# TG 23:0_18:2_18:2

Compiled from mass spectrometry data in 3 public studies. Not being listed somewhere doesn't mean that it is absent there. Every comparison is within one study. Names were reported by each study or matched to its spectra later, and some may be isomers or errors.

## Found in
* bulb (Allium sativum); 1 study
* perigonadal white adipose tissue (Mus musculus); 1 study
* blood plasma (Rattus norvegicus); 1 study
* fruit (Solanum lycopersicum); 1 study

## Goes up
* after meal vs before meal, control low-fat diet, in blood plasma of rats fed a low-fat control diet: 2.3x (n=10)

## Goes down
* high-fat diet vs low-fat control diet, after meal, in blood plasma of rats fed a high-fat diet vs blood plasma of rats fed a low-fat control diet: 2.2x (n=10)